# Os02g0815400 (Os02g0815400 protein) in Oryza sativa

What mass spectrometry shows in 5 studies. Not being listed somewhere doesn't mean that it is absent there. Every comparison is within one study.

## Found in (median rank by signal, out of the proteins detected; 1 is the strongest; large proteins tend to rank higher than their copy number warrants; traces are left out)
seedling [#2400 of 4200 (1 study)]
shoot (Oryza sativa with Rhizoctonia solani) [#2800 of 4300 (1 study)]
shoot [#2900 of 4300 (1 study)]
leaf [#4500 of 7500 (3 studies, 2200 to 5100)]